Title: Proteins co-immunoprecipitated with the chaperonin subunit CCT3 from the cytoplasm of human HEK293-F cells

TRiC (also called CCT) is a barrel-shaped chaperonin with eight different subunits that folds newly made proteins such as actin and tubulin. Human HEK293-F suspension cells were cross-linked with DSP, a cleavable amine-reactive cross-linker that preserves transient contacts. The cytoplasm was separated from nuclei by gentle lysis and low-speed centrifugation. TRiC was then pulled down with an antibody against its CCT3 subunit and compared with pull-downs using non-specific rabbit IgG.

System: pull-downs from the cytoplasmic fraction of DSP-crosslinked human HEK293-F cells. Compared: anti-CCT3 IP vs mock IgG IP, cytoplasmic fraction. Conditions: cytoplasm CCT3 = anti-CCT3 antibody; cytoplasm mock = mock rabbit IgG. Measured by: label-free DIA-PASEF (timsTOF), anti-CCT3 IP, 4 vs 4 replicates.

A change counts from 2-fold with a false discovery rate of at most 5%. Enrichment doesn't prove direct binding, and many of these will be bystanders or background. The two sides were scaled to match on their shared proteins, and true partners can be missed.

Of 985 proteins tested, 172 were enriched.

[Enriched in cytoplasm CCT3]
CCT3: 70-fold, 4/4 agree; CCT7: 57-fold, 4/4 agree; CCT6A: 49-fold, 4/4 agree; CCT5: 49-fold, 4/4 agree; TCP1: 45-fold, 4/4 agree; CCT2: 44-fold, 4/4 agree; PDCD5: 44-fold, 4/4 agree; CCT4: 42-fold, 4/4 agree; ZNRD2: 41-fold, 4/4 agree; CCT8: 37-fold, 4/4 agree; PFDN2: 28-fold, 4/4 agree; PFDN4: 24-fold, 4/4 agree; PFDN1: 21-fold, 4/4 agree; PFDN6: 19-fold, 4/4 agree; DPYSL3: 18-fold, 4/4 agree; DPYSL2: 9.9-fold, 4/4 agree; RRM2: 4.8-fold, 4/4 agree; HDAC2: 4.3-fold, 4/4 agree; WDR77: 3.8-fold, 4/4 agree; PSMB4: 3.7-fold, 4/4 agree; RBBP7: 3.7-fold, 4/4 agree; TTC1: 3.1-fold, 4/4 agree; ZW10: 2.6-fold, 4/4 agree; TUBB2B: 2.6-fold, 4/4 agree; EIF3I: 2.5-fold, 4/4 agree.
EEF1B2: 2.5-fold, 4/4 agree; TUBB2A: 2.5-fold, 4/4 agree; TUBB4A: 2.5-fold, 4/4 agree; EEF1D: 2.5-fold, 4/4 agree; PSMD14: 2.4-fold, 4/4 agree; ASCC3: 2.4-fold, 4/4 agree; TUBB6: 2.4-fold, 4/4 agree; TUBB: 2.3-fold, 4/4 agree; RPS11: 2.3-fold, 4/4 agree; RACK1: 2.3-fold, 4/4 agree; RPS21: 2.3-fold, 4/4 agree; PRMT5: 2.1-fold, 4/4 agree; EEF1G: 2.1-fold, 4/4 agree; NUDC: 2.1-fold, 4/4 agree; RPL37A: 2.1-fold, 4/4 agree; RPS14: 2.1-fold, 4/4 agree; RPSA: 2-fold, 4/4 agree; TP53: 2-fold, 4/4 agree; TFRC: 2-fold, 4/4 agree.

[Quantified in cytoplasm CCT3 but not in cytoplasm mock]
CEP55: 4/4 replicates; VBP1: 4/4 replicates; TXNDC9: 4/4 replicates; PFDN5: 4/4 replicates; MLLT11: 4/4 replicates; PDCL: 4/4 replicates; ZBED1: 4/4 replicates; NOB1: 4/4 replicates; PDCL3: 4/4 replicates; GMNN: 4/4 replicates; IGBP1: 4/4 replicates; SATB1: 4/4 replicates; TSR1: 4/4 replicates.
PIK3AP1: 4/4 replicates; LTV1: 4/4 replicates; PPIL4: 4/4 replicates; UBAP2L: 4/4 replicates; DCAF7: 4/4 replicates; CIAO1: 4/4 replicates; KIF1A: 4/4 replicates; DLG5: 4/4 replicates; BYSL: 4/4 replicates; DIAPH2: 4/4 replicates; MYO5B: 4/4 replicates; PNO1: 4/4 replicates; HERC2: 4/4 replicates.
PSMD8: 4/4 replicates; STRN4: 4/4 replicates; SKIC8: 4/4 replicates; RIOK2: 4/4 replicates; KARS1: 4/4 replicates; NSRP1: 4/4 replicates; STAU1: 4/4 replicates; STRN3: 4/4 replicates; FLNC: 4/4 replicates; GEMIN5: 4/4 replicates; IRF2BP2: 4/4 replicates; NEK9: 4/4 replicates; EIF3H: 4/4 replicates.
PFKP: 4/4 replicates; MON2: 4/4 replicates; MAP4: 4/4 replicates; CP: 4/4 replicates; ELOC: 4/4 replicates; ZNF24: 4/4 replicates; PCCA: 4/4 replicates; TBCB: 4/4 replicates; NEURL4: 4/4 replicates; KIF15: 4/4 replicates; MLST8: 4/4 replicates; CCNB1: 4/4 replicates; DNAAF10: 4/4 replicates.
HGH1: 4/4 replicates; PDAP1: 4/4 replicates; PDLIM5: 4/4 replicates; EIF5: 4/4 replicates; RCN2: 4/4 replicates; DNAAF5: 4/4 replicates; AP3S1: 4/4 replicates; GRWD1: 4/4 replicates; PIK3C2A: 4/4 replicates; YTHDF2: 4/4 replicates; PPP4C: 4/4 replicates; TJP2: 4/4 replicates; XRCC4: 4/4 replicates.
PCCB: 4/4 replicates; RNF214: 4/4 replicates; ACTL6A: 4/4 replicates; PAM16: 4/4 replicates; PSMC2: 4/4 replicates; RBBP4: 4/4 replicates; PSMD13: 4/4 replicates; RPS27A: 4/4 replicates; ROCK1: 4/4 replicates; SRP72: 4/4 replicates; CPNE3: 4/4 replicates; CDK4: 4/4 replicates; PSMD7: 4/4 replicates.
C8orf33: 4/4 replicates; CSTF2: 4/4 replicates; HDAC1: 4/4 replicates; AP3D1: 4/4 replicates; EPS15: 4/4 replicates; NCAPG: 4/4 replicates; DDI2: 4/4 replicates; ARMC6: 4/4 replicates; PRRC2C: 4/4 replicates; BCR: 4/4 replicates; TBK1: 4/4 replicates; MYCBP2: 4/4 replicates; EML4: 4/4 replicates.
MAPRE2: 4/4 replicates; CLASP2: 4/4 replicates; A0A1W2PNV4 (Actin-related protein 2/3 complex subunit 1A): 4/4 replicates; MPP2: 4/4 replicates; DDT: 4/4 replicates; DYNLT1: 4/4 replicates; WASHC4: 4/4 replicates; RFC5: 4/4 replicates; XRN1: 4/4 replicates; NAA15: 4/4 replicates; PPP6C: 4/4 replicates; GLRX3: 4/4 replicates; UTP18: 4/4 replicates.
TTC27: 4/4 replicates; RPTOR: 4/4 replicates; WNK1: 4/4 replicates; CNOT3: 4/4 replicates; THOC3: 4/4 replicates; SEC22B: 4/4 replicates; NF2: 4/4 replicates; JMJD4: 4/4 replicates; PRKAR1A: 4/4 replicates; DNAJA2: 4/4 replicates; VPS33B: 4/4 replicates; MAGED1: 4/4 replicates; PPP1R12C: 4/4 replicates.
STK3: 4/4 replicates; DDAH1: 4/4 replicates; PAAF1: 4/4 replicates; TXLNA: 4/4 replicates; SMC2: 4/4 replicates; WDR73: 4/4 replicates; RBM4: 4/4 replicates; PRMT3: 4/4 replicates; RFC2: 4/4 replicates; WASH3P/WASH2P: 4/4 replicates; STRIP1: 4/4 replicates.

All eight canonical TRiC subunits are strongly enriched with the bait, along with all six prefoldin subunits. Prefoldin hands unfolded substrates to TRiC. Also enriched are the phosducin-like proteins PDCL and PDCL3 and the regulator PDCD5, known cofactors of TRiC, and β-tubulins, a classic TRiC substrate.